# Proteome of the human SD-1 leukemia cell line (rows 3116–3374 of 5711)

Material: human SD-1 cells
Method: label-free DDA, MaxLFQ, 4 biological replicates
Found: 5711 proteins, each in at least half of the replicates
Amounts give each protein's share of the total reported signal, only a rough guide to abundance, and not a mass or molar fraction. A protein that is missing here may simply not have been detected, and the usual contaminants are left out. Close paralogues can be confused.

TRPV2, Transient receptor potential cation channel subfamily V member 2 [28 ppm]
COQ5, 2-methoxy-6-polyprenyl-1,4-benzoquinol methylase, mitochondrial [28 ppm]
SLC38A5, Sodium-coupled neutral amino acid transporter 5 [28 ppm]
TMEM30A, Cell cycle control protein 50A [28 ppm]
GNE, Bifunctional UDP-N-acetylglucosamine 2-epimerase/N-acetylmannosamine kinase [28 ppm]
EMC7, Endoplasmic reticulum membrane protein complex subunit 7 [28 ppm]
PYGL, Glycogen phosphorylase, liver form [28 ppm]
COPS8, COP9 signalosome complex subunit 8 [28 ppm]
EHMT1, Histone-lysine N-methyltransferase EHMT1 [28 ppm]
ETFDH, Electron transfer flavoprotein-ubiquinone oxidoreductase, mitochondrial [28 ppm]
UBE2V2, Ubiquitin-conjugating enzyme E2 variant 2 [28 ppm]
RIOX2, Ribosomal oxygenase 2 [28 ppm]
ELP2, Elongator complex protein 2 [27 ppm]
UBE2E2, Ubiquitin-conjugating enzyme E2 E2 [27 ppm]
PSMG2, Proteasome assembly chaperone 2 [27 ppm]
LEMD3, Inner nuclear membrane protein Man1 [27 ppm]
COA4, Cytochrome c oxidase assembly factor 4 homolog, mitochondrial [27 ppm]
PCLAF, PCNA-associated factor [27 ppm]
CCNK, Cyclin-K [27 ppm]
PARD3, Partitioning defective 3 homolog [27 ppm]
TMEM97, Sigma intracellular receptor 2 [27 ppm]
CHD1L, Chromodomain-helicase-DNA-binding protein 1-like [27 ppm]
ARAF, Serine/threonine-protein kinase A-Raf [27 ppm]
ABI3, ABI gene family member 3 [27 ppm]
PFN2, Profilin-2 [27 ppm]
TOX4, TOX high mobility group box family member 4 [27 ppm]
EXOC8, Exocyst complex component 8 [27 ppm]
TIMELESS, Protein timeless homolog [27 ppm]
WIZ, Protein Wiz [27 ppm]
NFYC, Nuclear transcription factor Y subunit gamma [27 ppm]
KDELR1, ER lumen protein-retaining receptor 1 [27 ppm]
GNPAT, Dihydroxyacetone phosphate acyltransferase [27 ppm]
FXN, Frataxin, mitochondrial [27 ppm]
NIT1, Deaminated glutathione amidase [27 ppm]
RNF113A, E3 ubiquitin-protein ligase RNF113A [27 ppm]
CHAF1B, Chromatin assembly factor 1 subunit B [27 ppm]
MRM3, rRNA methyltransferase 3, mitochondrial [27 ppm]
CD22, B-cell receptor CD22 [27 ppm]
MRPL20, Large ribosomal subunit protein bL20m [27 ppm]
TSC22D4, TSC22 domain family protein 4 [27 ppm]
ERAL1, GTPase Era, mitochondrial [27 ppm]
PNPLA6, Patatin-like phospholipase domain-containing protein 6 [27 ppm]
OS9, Protein OS-9 [27 ppm]
TFCP2, Alpha-globin transcription factor CP2 [27 ppm]
HDHD2, Haloacid dehalogenase-like hydrolase domain-containing protein 2 [27 ppm]
CCNB1, G2/mitotic-specific cyclin-B1 [27 ppm]
EIF1AD, Probable RNA-binding protein EIF1AD [27 ppm]
RCC1L, RCC1-like G exchanging factor-like protein [27 ppm]
FADD, FAS-associated death domain protein [27 ppm]
RPE, Ribulose-phosphate 3-epimerase [27 ppm]
COG2, Conserved oligomeric Golgi complex subunit 2 [27 ppm]
PHF3, PHD finger protein 3 [27 ppm]
EIPR1, EARP and GARP complex-interacting protein 1 [26 ppm]
BCR, Breakpoint cluster region protein [26 ppm]
KMT2D, Histone-lysine N-methyltransferase 2D [26 ppm, seen in 3 of 4]
PIGT, GPI-anchor transamidase component PIGT [26 ppm]
TATDN1, Deoxyribonuclease TATDN1 [26 ppm]
POLR2G, DNA-directed RNA polymerase II subunit RPB7 [26 ppm]
XRCC4, DNA repair protein XRCC4 [26 ppm]
PRKCA, Protein kinase C alpha type [26 ppm]
COPS7A, COP9 signalosome complex subunit 7a [26 ppm]
VPS13A, Intermembrane lipid transfer protein VPS13A [26 ppm]
FECH, Ferrochelatase, mitochondrial [26 ppm]
P3H2, Prolyl 3-hydroxylase 2 [26 ppm]
PUM2, Pumilio homolog 2 [26 ppm]
LCLAT1, Lysocardiolipin acyltransferase 1 [26 ppm]
CD81, CD81 antigen [26 ppm]
PRKACA, cAMP-dependent protein kinase catalytic subunit alpha [26 ppm]
CUX1, Homeobox protein cut-like 1 [26 ppm]
STX12, Syntaxin-12 [26 ppm]
POM121, Nuclear envelope pore membrane protein POM 121 [26 ppm]
CHAF1A, Chromatin assembly factor 1 subunit A [26 ppm]
CEP131, Centrosomal protein of 131 kDa [26 ppm]
NFU1, NFU1 iron-sulfur cluster scaffold homolog, mitochondrial [26 ppm]
PAX5, Paired box protein Pax-5 [26 ppm]
GALNT1, Polypeptide N-acetylgalactosaminyltransferase 1 [26 ppm]
PSD4, PH and SEC7 domain-containing protein 4 [26 ppm]
RABGAP1, Rab GTPase-activating protein 1 [26 ppm]
TYK2, Non-receptor tyrosine-protein kinase TYK2 [26 ppm]
PPP2R5E, Serine/threonine-protein phosphatase 2A 56 kDa regulatory subunit epsilon isoform [26 ppm]
ATP2B1, Plasma membrane calcium-transporting ATPase 1 [26 ppm]
COQ9, Ubiquinone biosynthesis protein COQ9, mitochondrial [26 ppm]
THOC7, THO complex subunit 7 [26 ppm]
CCS, Copper chaperone for superoxide dismutase [26 ppm]
UBR1, E3 ubiquitin-protein ligase UBR1 [26 ppm]
EZH2, Histone-lysine N-methyltransferase EZH2 [26 ppm]
PRCP, Lysosomal Pro-X carboxypeptidase [26 ppm]
ANAPC2, Anaphase-promoting complex subunit 2 [26 ppm]
RIOK1, Serine/threonine-protein kinase RIO1 [26 ppm]
MRPL40, Large ribosomal subunit protein mL40 [26 ppm]
EMC2, ER membrane protein complex subunit 2 [26 ppm]
DOK3, Docking protein 3 [26 ppm]
TMEM165, Putative divalent cation/proton antiporter TMEM165 [26 ppm]
CNTRL, Centriolin [26 ppm, seen in 3 of 4]
KIF23, Kinesin-like protein KIF23 [26 ppm]
UBE2Q1, Ubiquitin-conjugating enzyme E2 Q1 [26 ppm]
LEO1, RNA polymerase-associated protein LEO1 [26 ppm]
ADI1, Acireductone dioxygenase [26 ppm]
LAT2, Linker for activation of T-cells family member 2 [26 ppm]
DOCK7, Dedicator of cytokinesis protein 7 [26 ppm]
MAZ, Myc-associated zinc finger protein [26 ppm]
MFF, Mitochondrial fission factor [26 ppm]
ZMYND8, MYND-type zinc finger-containing chromatin reader ZMYND8 [26 ppm]
TMED3, Transmembrane emp24 domain-containing protein 3 [26 ppm]
GCC2, GRIP and coiled-coil domain-containing protein 2 [26 ppm]
COMMD1, COMM domain-containing protein 1 [26 ppm]
SLC44A1, Choline transporter-like protein 1 [26 ppm]
SEMA7A, Semaphorin-7A [26 ppm]
COA7, Cytochrome c oxidase assembly factor 7 [26 ppm]
RDH14, Retinol dehydrogenase 14 [26 ppm]
DHCR7, 7-dehydrocholesterol reductase [26 ppm]
ISOC2, Isochorismatase domain-containing protein 2 [26 ppm]
MRPL10, Large ribosomal subunit protein uL10m [26 ppm]
LRCH4, Leucine-rich repeat and calponin homology domain-containing protein 4 [26 ppm]
RMC1, Regulator of MON1-CCZ1 complex [26 ppm, seen in 3 of 4]
GINS2, DNA replication complex GINS protein PSF2 [25 ppm]
SLC12A6, Solute carrier family 12 member 6 [25 ppm]
C11orf54, Ester hydrolase C11orf54 [25 ppm]
ABHD11, sn-1-specific diacylglycerol lipase ABHD11 [25 ppm]
TMF1, TATA element modulatory factor [25 ppm]
RNF181, E3 ubiquitin-protein ligase RNF181 [25 ppm]
R3HDM1, R3H domain-containing protein 1 [25 ppm]
POU2F1, POU domain, class 2, transcription factor 1 [25 ppm]
MYD88, Myeloid differentiation primary response protein MyD88 [25 ppm]
SLX9, Ribosome biogenesis protein SLX9 homolog [25 ppm]
HMGCL, Hydroxymethylglutaryl-CoA lyase, mitochondrial [25 ppm]
TLR7, Toll-like receptor 7 [25 ppm]
TCF25, Ribosome quality control complex subunit TCF25 [25 ppm]
RASSF2, Ras association domain-containing protein 2 [25 ppm]
CAPN2, Calpain-2 catalytic subunit [25 ppm]
IFT25, Intraflagellar transport protein 25 homolog [25 ppm]
CDCA8, Borealin [25 ppm]
MORF4L2, Mortality factor 4-like protein 2 [25 ppm]
LCK, Tyrosine-protein kinase Lck [25 ppm]
ARL6IP4, ADP-ribosylation factor-like protein 6-interacting protein 4 [25 ppm]
CD63, CD63 antigen [25 ppm]
FHIP2A, FHF complex subunit HOOK interacting protein 2A [25 ppm]
NOA1, Nitric oxide-associated protein 1 [25 ppm]
ST6GAL1, Beta-galactoside alpha-2,6-sialyltransferase 1 [25 ppm]
PPCS, Phosphopantothenate--cysteine ligase [25 ppm]
RBX1, E3 ubiquitin-protein ligase RBX1 [25 ppm, seen in 3 of 4]
BRD8, Bromodomain-containing protein 8 [25 ppm]
NDUFA12, NADH dehydrogenase [ubiquinone] 1 alpha subcomplex subunit 12 [25 ppm]
ALG13, UDP-N-acetylglucosamine transferase subunit ALG13 [25 ppm]
BABAM2, BRISC and BRCA1-A complex member 2 [25 ppm]
SMAD4, Mothers against decapentaplegic homolog 4 [25 ppm]
AAGAB, Alpha- and gamma-adaptin-binding protein p34 [25 ppm]
TPMT, Thiopurine S-methyltransferase [25 ppm]
POLE, DNA polymerase epsilon catalytic subunit A [25 ppm]
CSNK1D, Casein kinase I isoform delta [25 ppm]
SMYD5, Protein-lysine N-trimethyltransferase SMYD5 [25 ppm]
CBL, E3 ubiquitin-protein ligase CBL [25 ppm]
MPHOSPH8, M-phase phosphoprotein 8 [25 ppm]
TDP1, Tyrosyl-DNA phosphodiesterase 1 [25 ppm]
SHMT1, Serine hydroxymethyltransferase, cytosolic [25 ppm]
IRAK4, Interleukin-1 receptor-associated kinase 4 [25 ppm]
CCDC88C, Protein Daple [25 ppm]
LCP2, Lymphocyte cytosolic protein 2 [25 ppm]
ATRX, Transcriptional regulator ATRX [25 ppm]
PLEKHO2, Pleckstrin homology domain-containing family O member 2 [25 ppm]
INPP1, Inositol polyphosphate 1-phosphatase [25 ppm]
CLCC1, Chloride channel CLIC-like protein 1 [25 ppm]
DHODH, Dihydroorotate dehydrogenase (quinone), mitochondrial [25 ppm]
CTDSPL2, CTD small phosphatase-like protein 2 [25 ppm]
TRIAP1, TP53-regulated inhibitor of apoptosis 1 [25 ppm]
LSM14B, Protein LSM14 homolog B [24 ppm]
UTP11, Probable U3 small nucleolar RNA-associated protein 11 [24 ppm]
PIH1D1, PIH1 domain-containing protein 1 [24 ppm]
P3H1, Prolyl 3-hydroxylase 1 [24 ppm]
MYO1D, Unconventional myosin-Id [24 ppm]
WRN, Bifunctional 3'-5' exonuclease/ATP-dependent helicase WRN [24 ppm]
EHBP1L1, EH domain-binding protein 1-like protein 1 [24 ppm]
RUNX2, Runt-related transcription factor 2 [24 ppm]
CPSF4, Cleavage and polyadenylation specificity factor subunit 4 [24 ppm]
CNOT4, CCR4-NOT transcription complex subunit 4 [24 ppm]
TRAPPC8, Trafficking protein particle complex subunit 8 [24 ppm]
GUK1, Guanylate kinase [24 ppm]
PPM1B, Protein phosphatase 1B [24 ppm]
NOM1, Nucleolar MIF4G domain-containing protein 1 [24 ppm]
BRI3BP, BRI3-binding protein [24 ppm]
CAMK4, Calcium/calmodulin-dependent protein kinase type IV [24 ppm]
ASCC1, Activating signal cointegrator 1 complex subunit 1 [24 ppm]
MFN2, Mitofusin-2 [24 ppm]
XPNPEP3, Xaa-Pro aminopeptidase 3 [24 ppm]
EMC8, ER membrane protein complex subunit 8 [24 ppm]
SPECC1, Cytospin-B [24 ppm]
NCBP2, Nuclear cap-binding protein subunit 2 [24 ppm]
IKZF2, Zinc finger protein Helios [24 ppm]
SMG1, Serine/threonine-protein kinase SMG1 [24 ppm]
PTDSS1, Phosphatidylserine synthase 1 [24 ppm]
TPRKB, EKC/KEOPS complex subunit TPRKB [24 ppm]
GADD45GIP1, Large ribosomal subunit protein mL64 [24 ppm]
RRAGC, Ras-related GTP-binding protein C [24 ppm]
HEATR3, HEAT repeat-containing protein 3 [24 ppm]
HAAO, 3-hydroxyanthranilate 3,4-dioxygenase [24 ppm]
GBA1, Lysosomal acid glucosylceramidase [24 ppm]
NCBP3, Nuclear cap-binding protein subunit 3 [24 ppm]
ACAP2, Arf-GAP with coiled-coil, ANK repeat and PH domain-containing protein 2 [24 ppm]
NDUFA2, NADH dehydrogenase [ubiquinone] 1 alpha subcomplex subunit 2 [24 ppm]
MGLL, Monoglyceride lipase [24 ppm]
NSMCE1, Non-structural maintenance of chromosomes element 1 homolog [24 ppm]
CDK5, Cyclin-dependent kinase 5 [24 ppm]
GPSM3, G-protein-signaling modulator 3 [24 ppm]
SAMD9, Sterile alpha motif domain-containing protein 9 [24 ppm]
NSMCE3, Non-structural maintenance of chromosomes element 3 homolog [24 ppm]
DPM3, Dolichol-phosphate mannosyltransferase subunit 3 [24 ppm]
EPN1, Epsin-1 [24 ppm]
PECAM1, Platelet endothelial cell adhesion molecule [24 ppm]
FLI1, Friend leukemia integration 1 transcription factor [24 ppm]
DCP1A, mRNA-decapping enzyme 1A [24 ppm]
CENPB, Major centromere autoantigen B [24 ppm]
NDUFAF7, Protein arginine methyltransferase NDUFAF7, mitochondrial [24 ppm]
DPAGT1, UDP-N-acetylglucosamine--dolichyl-phosphate N-acetylglucosaminephosphotransferase [24 ppm]
PANK4, 4'-phosphopantetheine phosphatase [24 ppm]
QTRT1, Queuine tRNA-ribosyltransferase catalytic subunit 1 [24 ppm]
ATP6V0A2, V-type proton ATPase 116 kDa subunit a 2 [24 ppm]
POLR2I, DNA-directed RNA polymerase II subunit RPB9 [24 ppm]
AKAP9, A-kinase anchor protein 9 [24 ppm]
GGA2, ADP-ribosylation factor-binding protein GGA2 [24 ppm]
RB1CC1, RB1-inducible coiled-coil protein 1 [24 ppm]
PTRH2, Peptidyl-tRNA hydrolase 2, mitochondrial [24 ppm]
TNIP1, TNFAIP3-interacting protein 1 [24 ppm]
EIF4EBP2, Eukaryotic translation initiation factor 4E-binding protein 2 [24 ppm]
TLK2, Serine/threonine-protein kinase tousled-like 2 [24 ppm]
DGLUCY, D-glutamate cyclase, mitochondrial [24 ppm]
MARS2, Methionine--tRNA ligase, mitochondrial [24 ppm]
RNGTT, mRNA-capping enzyme [24 ppm]
SAP30BP, SAP30-binding protein [24 ppm]
ECI2, Enoyl-CoA delta isomerase 2 [24 ppm]
FAM91A1, Protein FAM91A1 [24 ppm]
ABCC4, ATP-binding cassette sub-family C member 4 [24 ppm]
MRPL48, Large ribosomal subunit protein mL48 [24 ppm]
RBBP5, Retinoblastoma-binding protein 5 [24 ppm]
VAC14, Protein VAC14 homolog [24 ppm]
COX15, Heme A synthase COX15 [24 ppm]
GDPGP1, GDP-D-glucose phosphorylase 1 [24 ppm, seen in 3 of 4]
MAP7D3, MAP7 domain-containing protein 3 [24 ppm, seen in 3 of 4]
GAS2, Growth arrest-specific protein 2 [23 ppm]
GGT1, Glutathione hydrolase 1 proenzyme [23 ppm]
INIP, SOSS complex subunit C [23 ppm]
PTPRCAP, Protein tyrosine phosphatase receptor type C-associated protein [23 ppm]
TRMT5, tRNA (guanine(37)-N(1))-methyltransferase [23 ppm]
XPO6, Exportin-6 [23 ppm]
TOMM7, Mitochondrial import receptor subunit TOM7 homolog [23 ppm, seen in 3 of 4]
SCYL2, SCY1-like protein 2 [23 ppm]
METTL16, RNA N(6)-adenosine-methyltransferase METTL16 [23 ppm]
RCN2, Reticulocalbin-2 [23 ppm]
NSMCE2, E3 SUMO-protein ligase NSE2 [23 ppm]
ATP6V0A1, V-type proton ATPase 116 kDa subunit a 1 [23 ppm]
GTF3C3, General transcription factor 3C polypeptide 3 [23 ppm]
TIMM21, Mitochondrial import inner membrane translocase subunit Tim21 [23 ppm]
PPP2R5C, Serine/threonine-protein phosphatase 2A 56 kDa regulatory subunit gamma isoform [23 ppm]
OSBPL11, Oxysterol-binding protein-related protein 11 [23 ppm]
NCOR2, Nuclear receptor corepressor 2 [23 ppm]
ABHD12, Lysophosphatidylserine lipase ABHD12 [23 ppm]
LGALS9, Galectin-9 [23 ppm]
PCCB, Propionyl-CoA carboxylase beta chain, mitochondrial [23 ppm]
RMDN3, Regulator of microtubule dynamics protein 3 [23 ppm]
REXO4, RNA exonuclease 4 [23 ppm]